# poldip3 Polymerase delta-interacting protein 3 isoform X1 in Danio rerio

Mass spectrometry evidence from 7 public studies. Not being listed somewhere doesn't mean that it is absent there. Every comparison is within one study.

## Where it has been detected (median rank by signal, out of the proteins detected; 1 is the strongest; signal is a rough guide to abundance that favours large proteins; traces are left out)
* embryo  #1300 of 4600 (2 studies, 960 to 1700)
* PAC2 cells  #1900 of 6400 (1 study)
* larva  #1900 of 6000 (1 study)
* atrium  #2600 of 5300 (1 study)
* ventricle  #2700 of 5000 (1 study)
* liver  #2900 of 5200 (1 study)
* larval trunk  #3400 of 5700 (1 study)